Urine metabolites in gnotobiotic mice colonized with Clostridium sporogenes fldC mutant versus wild type

Germ-free Swiss Webster mice were mono-colonized with wild-type Clostridium sporogenes or an fldC mutant unable to complete reductive metabolism of aromatic amino acids to arylpropionic acids. Urine was profiled by GC-TOF metabolomics four weeks later. Host enzymes convert bacterial phenylpropionic and 4-hydroxyphenylpropionic acids into hippuric and 4-hydroxyhippuric acids, which are excreted in urine.

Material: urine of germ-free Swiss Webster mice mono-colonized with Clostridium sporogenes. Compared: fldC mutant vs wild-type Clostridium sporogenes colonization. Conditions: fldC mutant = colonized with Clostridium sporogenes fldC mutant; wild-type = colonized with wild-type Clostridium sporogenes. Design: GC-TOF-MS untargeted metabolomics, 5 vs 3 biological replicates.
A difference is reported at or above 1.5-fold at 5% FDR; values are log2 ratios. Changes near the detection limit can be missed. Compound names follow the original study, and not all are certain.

Of 219 compounds compared, 5 were higher and 7 lower in “fldC mutant” than in “wild-type”.

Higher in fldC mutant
4-Hydroxyphenyllactic acid: +6.0, 5/5 agree, q=3e-05; 3-Phenyllactic acid: +5.1, 5/5 agree, q=7e-06; Indole-3-lactic acid: +5.0, 5/5 agree, q=6e-07; Phenaceturic acid: +1.7, 5/5 agree, q=0.007; Phenylpyruvic acid: +0.8, 5/5 agree, q=0.05.

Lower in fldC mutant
3-(4-Hydroxyphenyl)propionic acid: -7.6, 5/5 agree, q=1e-07; Hippuric acid: -5.4, 5/5 agree, q=5e-06; 4-Hydroxyhippuric acid: -3.8, 5/5 agree, q=3e-05; 3,4-Dihydroxyhydrocinnamic acid: -3.1, 5/5 agree, q=0.007; 4-Hydroxybenzoic acid: -2.7, 5/5 agree, q=0.0008; p-Coumaric acid: -1.8, 5/5 agree, q=0.0007; Ferulic acid: -1.3, 5/5 agree, q=0.04.

Hippuric acid and 4-hydroxyhippuric acid drop sharply along with 3-(4-hydroxyphenyl)propionic acid, showing how much of these urinary conjugates depends on the bacterial pathway. The aryllactates accumulate, and phenaceturic acid, derived from the oxidative branch via phenylacetate, rises.